Title: sut1 – General alpha-glucoside permease in Schizosaccharomyces pombe

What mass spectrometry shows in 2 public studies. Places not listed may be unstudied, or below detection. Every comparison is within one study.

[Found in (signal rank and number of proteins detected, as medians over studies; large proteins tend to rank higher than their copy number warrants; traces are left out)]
• cultured cells — rank 2400 of 3600 (1 study)

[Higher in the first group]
• phosphate-free medium for 4 h vs before starvation [Schizosaccharomyces pombe whole-cell lysates]: 2.1×
• phosphate-free medium for 8 h vs before starvation [Schizosaccharomyces pombe whole-cell lysates]: 2.3×
• phosphate-free medium for 12 h vs before starvation [Schizosaccharomyces pombe whole-cell lysates]: 2.3×
• phosphate-free medium for 24 h vs before starvation [Schizosaccharomyces pombe whole-cell lysates]: 2.1×